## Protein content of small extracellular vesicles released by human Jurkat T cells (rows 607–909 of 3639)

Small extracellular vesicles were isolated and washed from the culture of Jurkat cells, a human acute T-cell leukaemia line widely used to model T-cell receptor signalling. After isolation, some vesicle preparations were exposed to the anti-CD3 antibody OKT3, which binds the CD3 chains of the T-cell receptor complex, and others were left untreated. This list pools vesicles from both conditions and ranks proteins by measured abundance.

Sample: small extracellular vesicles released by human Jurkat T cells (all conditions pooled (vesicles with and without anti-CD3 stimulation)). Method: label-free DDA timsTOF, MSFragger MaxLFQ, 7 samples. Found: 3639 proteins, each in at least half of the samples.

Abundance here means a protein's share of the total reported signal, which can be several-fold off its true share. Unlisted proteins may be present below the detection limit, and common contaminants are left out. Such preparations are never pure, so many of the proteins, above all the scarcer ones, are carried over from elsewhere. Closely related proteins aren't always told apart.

gene	protein	abundance (%)	annotated in
OSGEP	tRNA N6-adenosine threonylcarbamoyltransferase	0.027	cytoplasm and nucleus
EPB41L2	Band 4.1-like protein 2	0.027	cytoplasm and cytoskeleton
QTRT1	Queuine tRNA-ribosyltransferase catalytic subunit 1	0.027	cytoplasm and mitochondrion
VPS35	Vacuolar protein sorting-associated protein 35	0.027	cytoplasm and membrane
NUP43	Nucleoporin Nup43	0.027	chromosome and centromere
PRKCA	Protein kinase C alpha type	0.027	cytoplasm and cell membrane
TUBG1	Tubulin gamma-1 chain	0.027	cytoplasm and cytoskeleton
BRIX1	Ribosome biogenesis protein BRX1 homolog	0.027	nucleus and nucleolus
RAP2B	Ras-related protein Rap-2b	0.027	recycling endosome membrane
SLC7A1	High affinity cationic amino acid transporter 1	0.027	cell membrane
RPS12	Small ribosomal subunit protein eS12	0.027	cytoplasm and nucleus
ACAP1	Arf-GAP with coiled-coil, ANK repeat and PH domain-containing protein 1	0.026	recycling endosome membrane
EHD3	EH domain-containing protein 3	0.026	recycling endosome membrane and cell membrane
SNRNP40	U5 small nuclear ribonucleoprotein 40 kDa protein	0.026	nucleus
SMC4	Structural maintenance of chromosomes protein 4	0.026	nucleus and cytoplasm
MCM6	DNA replication licensing factor MCM6	0.026	nucleus and chromosome
ITGB2	Integrin beta-2	0.026	cell membrane and membrane raft
ELMO1	Engulfment and cell motility protein 1	0.026	cytoplasm and cell membrane
SLIT1	Slit homolog 1 protein	0.026	secreted
DDB1	DNA damage-binding protein 1	0.026	cytoplasm and nucleus
TRA2B	Transformer-2 protein homolog beta	0.026	nucleus
SNRPB2	U2 small nuclear ribonucleoprotein B''	0.026	nucleus
SKIC8	Superkiller complex protein 8	0.026	nucleus and cytoplasm
GPS1	COP9 signalosome complex subunit 1	0.026	cytoplasm and nucleus
NAP1L4	Nucleosome assembly protein 1-like 4	0.026	nucleus and cytoplasm
HNRNPA3	Heterogeneous nuclear ribonucleoprotein A3	0.026	nucleus
MED24	Mediator of RNA polymerase II transcription subunit 24	0.026	nucleus
BCR	Breakpoint cluster region protein	0.026	postsynaptic density and cell projection
MYL12B	Myosin regulatory light chain 12B	0.026	
COMMD4	COMM domain-containing protein 4	0.026	cytoplasm and nucleus
UFL1	E3 UFM1-protein ligase 1	0.026	endoplasmic reticulum and cytoplasm
MEPCE	7SK snRNA methylphosphate capping enzyme	0.026	nucleus
MAGOHB	Protein mago nashi homolog 2	0.026	nucleus
IMPDH2	Inosine-5'-monophosphate dehydrogenase 2	0.026	cytoplasm and nucleus
EIF4A2	Eukaryotic initiation factor 4A-II	0.026	
DDX1	ATP-dependent RNA helicase DDX1	0.025	nucleus and cytoplasm
EXOC5	Exocyst complex component 5	0.025	cytoplasm and midbody
SNRNP70	U1 small nuclear ribonucleoprotein 70 kDa	0.025	nucleus and nucleoplasm
TLN2	Talin-2	0.025	cytoplasm and cell junction
USP14	Ubiquitin carboxyl-terminal hydrolase 14	0.025	cytoplasm and cell membrane
ACAT2	Acetyl-CoA acetyltransferase, cytosolic	0.025	cytoplasm and cytosol
CD38	ADP-ribosyl cyclase/cyclic ADP-ribose hydrolase 1	0.025	cell surface and membrane
KDM1A	Lysine-specific histone demethylase 1A	0.025	nucleus and chromosome
TSPAN4	Tetraspanin-4	0.025	cell membrane
COPS2	COP9 signalosome complex subunit 2	0.025	cytoplasm and nucleus
PLCG1	1-phosphatidylinositol 4,5-bisphosphate phosphodiesterase gamma-1	0.025	cell projection and lamellipodium
DKC1	H/ACA ribonucleoprotein complex subunit DKC1	0.025	nucleus and nucleolus
POLR2A	DNA-directed RNA polymerase II subunit RPB1	0.025	nucleus and cytoplasm
YARS1	Tyrosine--tRNA ligase, cytoplasmic	0.025	cytoplasm and nucleus
HK1	Hexokinase-1	0.025	mitochondrion and cytoplasm
HSPH1	Heat shock protein 105 kDa	0.025	cytoplasm
SLC38A1	Sodium-coupled neutral amino acid symporter 1	0.025	cell membrane
RHOH	Rho-related GTP-binding protein RhoH	0.025	cytoplasm and cell membrane
RNH1	Ribonuclease inhibitor	0.024	cytoplasm and nucleus
BZW1	eIF5-mimic protein 2	0.024	
BLVRA	Biliverdin reductase A	0.024	cytoplasm and cytosol
THOC3	THO complex subunit 3	0.024	nucleus
SYPL1	Synaptophysin-like protein 1	0.024	cytoplasmic vesicle membrane and melanosome
OSTF1	Osteoclast-stimulating factor 1	0.024	cytoplasm
CORO1C	Coronin-1C	0.024	cell membrane and cell projection
RDX	Radixin	0.024	cell membrane and cytoplasm
UBE2N	Ubiquitin-conjugating enzyme E2 N	0.024	nucleus and cytoplasm
SRC	Proto-oncogene tyrosine-protein kinase Src	0.024	cell membrane and mitochondrion
SND1	Staphylococcal nuclease domain-containing protein 1	0.024	cytoplasm and nucleus
COPG1	Coatomer subunit gamma-1	0.024	cytoplasm and Golgi
DBN1	Drebrin	0.024	cytoplasm and cell projection
MYL6	Myosin light polypeptide 6	0.024	
WDR12	Ribosome biogenesis protein WDR12	0.023	nucleus and nucleolus
CD1C	T-cell surface glycoprotein CD1c	0.023	cell membrane and endosome membrane
APEX1	DNA repair nuclease/redox regulator APEX1	0.023	nucleus and nucleolus
SSBP1	Single-stranded DNA-binding protein, mitochondrial	0.023	mitochondrion
IREB2	Iron-responsive element-binding protein 2	0.023	cytoplasm
AKT1	RAC-alpha serine/threonine-protein kinase	0.023	cytoplasm and nucleus
AIMP1	Aminoacyl tRNA synthase complex-interacting multifunctional protein 1	0.023	nucleus and cytoplasm
RRM2	Ribonucleoside-diphosphate reductase subunit M2	0.023	cytoplasm and nucleus
HMGN2	Non-histone chromosomal protein HMG-17	0.023	nucleus and cytoplasm
FABP5	Fatty acid-binding protein 5	0.023	cytoplasm and nucleus
DNM2	Dynamin-2	0.023	cytoplasm and cytoskeleton
RECQL	ATP-dependent DNA helicase Q1	0.023	nucleus
CS	Citrate synthase, mitochondrial	0.023	mitochondrion
WDR11	WD repeat-containing protein 11	0.023	cytoplasm and cytoskeleton
RAB21	Ras-related protein Rab-21	0.023	endoplasmic reticulum and Golgi
SMARCC1	SWI/SNF complex subunit SMARCC1	0.023	nucleus and cytoplasm
PDS5A	Sister chromatid cohesion protein PDS5 homolog A	0.023	nucleus
EEF1E1	Eukaryotic translation elongation factor 1 epsilon-1	0.023	cytoplasm and cytosol
COTL1	Coactosin-like protein	0.023	cytoplasm and cytoskeleton
DDX21	Nucleolar RNA helicase 2	0.023	nucleus and nucleolus
DYNLL1	Dynein light chain 1, cytoplasmic	0.023	cytoplasm and cytoskeleton
GNG2	Guanine nucleotide-binding protein G(I)/G(S)/G(O) subunit gamma-2	0.023	cell membrane
U2AF2	Splicing factor U2AF 65 kDa subunit	0.023	nucleus
VPS26B	Vacuolar protein sorting-associated protein 26B	0.022	cytoplasm and membrane
EHD4	EH domain-containing protein 4	0.022	early endosome membrane and recycling endosome membrane
XPNPEP1	Xaa-Pro aminopeptidase 1	0.022	cytoplasm and cytosol
RBM12	RNA-binding protein 12	0.022	nucleus
SF3B2	Splicing factor 3B subunit 2	0.022	nucleus
ADSL	Adenylosuccinate lyase	0.022	
CHMP1B	Charged multivesicular body protein 1b	0.022	cytoplasm and cytosol
MACF1	Microtubule-actin cross-linking factor 1, isoforms 1/2/3/4/5	0.022	cytoplasm and cytoskeleton
SNAP23	Synaptosomal-associated protein 23	0.022	cell membrane and synapse
RNASEH2B	Ribonuclease H2 subunit B	0.022	nucleus
ITK	Tyrosine-protein kinase ITK/TSK	0.022	cytoplasm and nucleus
LBR	Delta(14)-sterol reductase LBR	0.022	nucleus and endoplasmic reticulum
VAMP3	Vesicle-associated membrane protein 3	0.022	early endosome membrane and recycling endosome membrane
CLNS1A	Methylosome subunit pICln	0.022	cytoplasm and cytosol
GSPT1	Eukaryotic peptide chain release factor GTP-binding subunit ERF3A	0.022	
LRRC47	Leucine-rich repeat-containing protein 47	0.022	
APBB1IP	Amyloid beta A4 precursor protein-binding family B member 1-interacting protein	0.022	cell membrane and cell projection
PSMB9	Proteasome subunit beta type-9	0.022	cytoplasm and nucleus
ACTN4	Alpha-actinin-4	0.021	nucleus and cytoplasm
POTEKP	Putative beta-actin-like protein 3	0.021	cytoplasm and cytoskeleton
ARHGAP30	Rho GTPase-activating protein 30	0.021	cytoplasmic vesicle
EIF5B	Eukaryotic translation initiation factor 5B	0.021	cytoplasm
ARHGEF1	Rho guanine nucleotide exchange factor 1	0.021	cytoplasm and membrane
HNRNPM	Heterogeneous nuclear ribonucleoprotein M	0.021	nucleus and nucleolus
STK26	Serine/threonine-protein kinase 26	0.021	cytoplasm and Golgi
MACROH2A2	Core histone macro-H2A.2	0.021	nucleus and chromosome
EIF3H	Eukaryotic translation initiation factor 3 subunit H	0.021	cytoplasm
IPO7	Importin-7	0.021	cytoplasm and nucleus
TBCD	Tubulin-specific chaperone D	0.021	cell junction and tight junction
PPP6C	Serine/threonine-protein phosphatase 6 catalytic subunit	0.021	mitochondrion and cytoplasm
BST2	Bone marrow stromal antigen 2	0.021	Golgi and cell membrane
ADSS2	Adenylosuccinate synthetase isozyme 2	0.021	cytoplasm and mitochondrion
AKAP9	A-kinase anchor protein 9	0.021	Golgi and cytoplasm
GMDS	GDP-mannose 4,6 dehydratase	0.021	
HCFC1	Host cell factor 1	0.021	cytoplasm and nucleus
STRN3	Striatin-3	0.021	cytoplasm and membrane
CD63	CD63 antigen	0.021	cell membrane and lysosome
MED23	Mediator of RNA polymerase II transcription subunit 23	0.021	nucleus
PACSIN2	Protein kinase C and casein kinase substrate in neurons protein 2	0.021	cytoplasm and cytoskeleton
CRNKL1	Crooked neck-like protein 1	0.021	nucleus
RAB8A	Ras-related protein Rab-8A	0.021	cell membrane and Golgi
UBASH3A	Ubiquitin-associated and SH3 domain-containing protein A	0.021	cytoplasm and nucleus
CARS1	Cysteine--tRNA ligase, cytoplasmic	0.021	cytoplasm
RBMX	RNA-binding motif protein, X chromosome	0.021	nucleus
DNAJA1	DnaJ homolog subfamily A member 1	0.021	membrane and cytoplasm
CD2AP	CD2-associated protein	0.021	cytoplasm and cytoskeleton
SF3B6	Splicing factor 3B subunit 6	0.021	nucleus
DRG2	Developmentally-regulated GTP-binding protein 2	0.021	nucleus and cytoplasm
TMC6	Transmembrane channel-like protein 6	0.021	endoplasmic reticulum and Golgi
ICAM2	Intercellular adhesion molecule 2	0.021	membrane and cell projection
ACACA	Acetyl-CoA carboxylase 1	0.02	cytoplasm and cytosol
NOP2	28S rRNA (cytosine(4447)-C(5))-methyltransferase	0.02	nucleus and nucleolus
ARG1	Arginase-1	0.02	cytoplasm and cytoplasmic granule
CACYBP	Calcyclin-binding protein	0.02	nucleus and cytoplasm
EIF3K	Eukaryotic translation initiation factor 3 subunit K	0.02	nucleus and cytoplasm
STMN1	Stathmin	0.02	cytoplasm and cytoskeleton
PTPN6	Tyrosine-protein phosphatase non-receptor type 6	0.02	cytoplasm and nucleus
SCAMP2	Secretory carrier-associated membrane protein 2	0.02	Golgi and recycling endosome membrane
DCTN1	Dynactin subunit 1	0.02	cytoplasm and cytoskeleton
DNPEP	Aspartyl aminopeptidase	0.02	cytoplasm
PRPS2	Ribose-phosphate pyrophosphokinase 2	0.02	
PPP1CC	Serine/threonine-protein phosphatase PP1-gamma catalytic subunit	0.02	cytoplasm and nucleus
CHMP6	Charged multivesicular body protein 6	0.02	endomembrane system and endosome membrane
ASH2L	Set1/Ash2 histone methyltransferase complex subunit ASH2	0.02	nucleus
MVB12B	Multivesicular body subunit 12B	0.02	endosome and late endosome membrane
MAPK1	Mitogen-activated protein kinase 1	0.02	cytoplasm and cytoskeleton
RAP1A	Ras-related protein Rap-1A	0.02	cell membrane and cytoplasm
TAOK3	Serine/threonine-protein kinase TAO3	0.02	cytoplasm and cell membrane
DNM1L	Dynamin-1-like protein	0.02	cytoplasm and cytosol
ETNK1	Ethanolamine kinase 1	0.02	cytoplasm
COPS5	COP9 signalosome complex subunit 5	0.02	cytoplasm and cytosol
GRWD1	Glutamate-rich WD repeat-containing protein 1	0.02	nucleus and nucleolus
DEK	Protein DEK	0.02	nucleus
ALDH9A1	4-trimethylaminobutyraldehyde dehydrogenase	0.02	cytoplasm and cytosol
ARF4	ADP-ribosylation factor 4	0.02	Golgi and membrane
ARHGAP15	Rho GTPase-activating protein 15	0.02	cytoplasm and membrane
MTA1	Metastasis-associated protein MTA1	0.02	nucleus and cytoplasm
RTN4	Reticulon-4	0.02	endoplasmic reticulum and cell membrane
FBXO7	F-box only protein 7	0.02	cytoplasm and nucleus
ARF5	ADP-ribosylation factor 5	0.02	Golgi and cytoplasm
VRK1	Serine/threonine-protein kinase VRK1	0.02	nucleus and cytoplasm
PDCD10	Programmed cell death protein 10	0.02	cytoplasm and Golgi
TOP2A	DNA topoisomerase 2-alpha	0.02	cytoplasm and nucleus
MVD	Diphosphomevalonate decarboxylase	0.02	cytoplasm
EIF2S2	Eukaryotic translation initiation factor 2 subunit 2	0.02	cytoplasm and cytosol
NANS	N-acetylneuraminate-9-phosphate synthase	0.02	
RPS28	Small ribosomal subunit protein eS28	0.02	cytoplasm and cytosol
RNASEH2C	Ribonuclease H2 subunit C	0.02	nucleus
PABPC1	Polyadenylate-binding protein 1	0.02	cytoplasm and stress granule
ATP6V1A	V-type proton ATPase catalytic subunit A	0.019	cytoplasm and cytosol
RPL38	Large ribosomal subunit protein eL38	0.019	cytoplasm
CRYBG1	Beta/gamma crystallin domain-containing protein 1	0.019	
POLR3A	DNA-directed RNA polymerase III subunit RPC1	0.019	nucleus and cytoplasm
CCNB1	G2/mitotic-specific cyclin-B1	0.019	cytoplasm and nucleus
FKBP1A	Peptidyl-prolyl cis-trans isomerase FKBP1A	0.019	cytoplasm and cytosol
RAB14	Ras-related protein Rab-14	0.019	recycling endosome and early endosome membrane
EXOSC4	Exosome complex component RRP41	0.019	cytoplasm and nucleus
ADAM9	Disintegrin and metalloproteinase domain-containing protein 9	0.019	cell membrane and secreted
SLC44A1	Choline transporter-like protein 1	0.019	cell membrane and mitochondrion
TRAPPC10	Trafficking protein particle complex subunit 10	0.019	Golgi
UAP1	UDP-N-acetylhexosamine pyrophosphorylase	0.019	cytoplasm and cytosol
SRRT	Serrate RNA effector molecule homolog	0.019	nucleus and nucleoplasm
KIRREL1	Kin of IRRE-like protein 1	0.019	cell membrane
GNPNAT1	Glucosamine 6-phosphate N-acetyltransferase	0.019	Golgi and endosome membrane
TKT	Transketolase	0.019	
THOP1	Thimet oligopeptidase	0.019	cytoplasm
VPS25	Vacuolar protein-sorting-associated protein 25	0.019	cytoplasm and endosome membrane
SHMT2	Serine hydroxymethyltransferase, mitochondrial	0.019	mitochondrion and cytoplasm
INTS1	Integrator complex subunit 1	0.019	nucleus
MTREX	Exosome RNA helicase MTR4	0.019	nucleus and nucleoplasm
USP5	Ubiquitin carboxyl-terminal hydrolase 5	0.019	cytoplasm and stress granule
DOCK2	Dedicator of cytokinesis protein 2	0.019	endomembrane system and cytoplasm
SRPK1	SRSF protein kinase 1	0.019	cytoplasm and nucleus
MCTS1	Malignant T-cell-amplified sequence 1	0.019	cytoplasm
PPP1CB	Serine/threonine-protein phosphatase PP1-beta catalytic subunit	0.019	cytoplasm and nucleus
ASL	Argininosuccinate lyase	0.019	
CWF19L1	CWF19-like protein 1	0.019	
IPO4	Importin-4	0.019	cytoplasm and nucleus
PPAT	Amidophosphoribosyltransferase	0.019	
DHX16	Pre-mRNA-splicing factor ATP-dependent RNA helicase DHX16	0.019	nucleus and nucleoplasm
NT5E	5'-nucleotidase	0.019	cell membrane
RPL39	Large ribosomal subunit protein eL39	0.019	cytoplasm
THOC2	THO complex subunit 2	0.019	nucleus and cytoplasm
KRAS	GTPase KRas	0.019	cell membrane and endomembrane system
PRPSAP2	Phosphoribosyl pyrophosphate synthase-associated protein 2	0.019	
COPS3	COP9 signalosome complex subunit 3	0.019	cytoplasm and nucleus
GFUS	GDP-L-fucose synthase	0.019	
CSDE1	Cold shock domain-containing protein E1	0.018	cytoplasm and stress granule
GLRX3	Glutaredoxin-3	0.018	cytoplasm and cytosol
NNMT	Nicotinamide N-methyltransferase	0.018	cytoplasm
PPP1R7	Protein phosphatase 1 regulatory subunit 7	0.018	nucleus
COPS4	COP9 signalosome complex subunit 4	0.018	cytoplasm and nucleus
INTS7	Integrator complex subunit 7	0.018	nucleus and chromosome
TTYH3	Protein tweety homolog 3	0.018	cell membrane
GNE	Bifunctional UDP-N-acetylglucosamine 2-epimerase/N-acetylmannosamine kinase	0.018	cytoplasm and cytosol
GRB2	Growth factor receptor-bound protein 2	0.018	nucleus and cytoplasm
SLC2A3	Solute carrier family 2, facilitated glucose transporter member 3	0.018	cell membrane and perikaryon
MAPK3	Mitogen-activated protein kinase 3	0.018	cytoplasm and nucleus
EPB41	Protein 4.1	0.018	cytoplasm and cytoskeleton
KPNA2	Importin subunit alpha-1	0.018	cytoplasm and nucleus
EED	Polycomb protein EED	0.018	nucleus and chromosome
EIF2B4	Translation initiation factor eIF2B subunit delta	0.018	cytoplasm and cytosol
GMFG	Glia maturation factor gamma	0.018	
MVP	Major vault protein	0.018	cytoplasm and nucleus
SMC2	Structural maintenance of chromosomes protein 2	0.018	nucleus and cytoplasm
NUP133	Nuclear pore complex protein Nup133	0.018	nucleus and nuclear pore complex
MATR3	Matrin-3	0.018	nucleus
USP9X	Ubiquitin carboxyl-terminal hydrolase 9X	0.018	cytoplasm and cytosol
DDX3X	ATP-dependent RNA helicase DDX3X	0.018	cell membrane and nucleus
TYRO3	Tyrosine-protein kinase receptor TYRO3	0.018	cell membrane
RCCD1	RCC1 domain-containing protein 1	0.018	chromosome
SPTAN1	Spectrin alpha chain, non-erythrocytic 1	0.018	cytoplasm and cytoskeleton
FBXL18	F-box/LRR-repeat protein 18	0.018	
HNRNPUL1	Heterogeneous nuclear ribonucleoprotein U-like protein 1	0.018	nucleus
CARHSP1	Calcium-regulated heat-stable protein 1	0.018	cytoplasm and p-body
VPS4B	Vacuolar protein sorting-associated protein 4B	0.018	late endosome membrane
ILK	Scaffold protein ILK	0.018	cell junction and focal adhesion
SF3A2	Splicing factor 3A subunit 2	0.018	nucleus
TRNT1	CCA tRNA nucleotidyltransferase 1, mitochondrial	0.018	mitochondrion and cytoplasm
PSME1	Proteasome activator complex subunit 1	0.018	
SEPTIN11	Septin-11	0.018	cytoplasm and cytoskeleton
CRYZ	Quinone oxidoreductase	0.018	cytoplasm
CLUH	Clustered mitochondria protein homolog	0.018	cytoplasm and cytoplasmic granule
CD40LG	CD40 ligand	0.017	cell membrane and cell surface
GCN1	Stalled ribosome sensor GCN1	0.017	cytoplasm
FMNL1	Formin-like protein 1	0.017	cytoplasm and cell membrane
SMU1	WD40 repeat-containing protein SMU1	0.017	cytoplasm and nucleus
CUL3	Cullin-3	0.017	nucleus and Golgi
TUBA4A	Tubulin alpha-4A chain	0.017	cytoplasm and cytoskeleton
LSM2	U6 snRNA-associated Sm-like protein LSm2	0.017	nucleus
C2CD5	C2 domain-containing protein 5	0.017	cytoplasmic vesicle membrane and cytoplasm
COPS8	COP9 signalosome complex subunit 8	0.017	cytoplasm and nucleus
RNMT	mRNA cap guanine-N(7) methyltransferase	0.017	nucleus
GNG5	Guanine nucleotide-binding protein G(I)/G(S)/G(O) subunit gamma-5	0.017	cell membrane
PPP4R3A	Serine/threonine-protein phosphatase 4 regulatory subunit 3A	0.017	cytoplasm and cytoskeleton
RANGAP1	Ran GTPase-activating protein 1	0.017	cytoplasm and nucleus
CLDND1	Claudin domain-containing protein 1	0.017	cell junction and tight junction
CNN2	Calponin-2	0.017	
PSMG2	Proteasome assembly chaperone 2	0.017	nucleus
BDH2	Dehydrogenase/reductase SDR family member 6	0.017	cytoplasm
KLHDC3	Kelch domain-containing protein 3	0.017	cytoplasm
PAPOLA	Poly(A) polymerase alpha	0.017	cytoplasm and nucleus
PLXNA1	Plexin-A1	0.017	cell membrane
VTA1	Vacuolar protein sorting-associated protein VTA1 homolog	0.017	cytoplasm and endosome membrane
SPTBN1	Spectrin beta chain, non-erythrocytic 1	0.017	cytoplasm and cytoskeleton
GOLGA7	Golgin subfamily A member 7	0.017	Golgi
HTT	Huntingtin	0.017	cytoplasm and nucleus
CD151	CD151 antigen	0.017	cell membrane
B2M	Beta-2-microglobulin	0.017	secreted and cell surface
EIF4G1	Eukaryotic translation initiation factor 4 gamma 1	0.017	cytoplasm and nucleus
RPL37	Large ribosomal subunit protein eL37	0.017	cytoplasm
RRAS2	Ras-related protein R-Ras2	0.017	cell membrane and Golgi
CHMP4B	Charged multivesicular body protein 4b	0.017	cytoplasm and cytosol
POLR2B	DNA-directed RNA polymerase II subunit RPB2	0.017	nucleus
PRKAG1	5'-AMP-activated protein kinase subunit gamma-1	0.017	
NME1	Nucleoside diphosphate kinase A	0.017	cytoplasm and nucleus
PSMD5	26S proteasome non-ATPase regulatory subunit 5	0.017	
NAA10	N-alpha-acetyltransferase 10	0.016	cytoplasm and nucleus
ENO2	Gamma-enolase	0.016	cytoplasm and cell membrane
PPP6R2	Serine/threonine-protein phosphatase 6 regulatory subunit 2	0.016	cytoplasm
PTPRK	Receptor-type tyrosine-protein phosphatase kappa	0.016	cell junction and adherens junction
THOC6	THO complex subunit 6	0.016	nucleus
KCNAB2	Voltage-gated potassium channel subunit beta-2	0.016	cytoplasm and membrane
EMG1	Ribosomal RNA small subunit methyltransferase NEP1	0.016	nucleus and nucleolus
POLA1	DNA polymerase alpha catalytic subunit	0.016	nucleus and cytoplasm
SLC39A10	Zinc transporter ZIP10	0.016	cell membrane and apical cell membrane
TSPAN2	Tetraspanin-2	0.016	membrane
CHERP	Calcium homeostasis endoplasmic reticulum protein	0.016	cytoplasm and perinuclear region
BANF1	Barrier-to-autointegration factor	0.016	nucleus and chromosome
CPNE1	Copine-1	0.016	nucleus and cytoplasm
SMARCA4	SWI/SNF-related matrix-associated actin-dependent regulator of chromatin subfamily A member 4	0.016	nucleus
RPL36A	Large ribosomal subunit protein eL42	0.016	cytoplasm
LNPEP	Leucyl-cystinyl aminopeptidase	0.016	cell membrane and secreted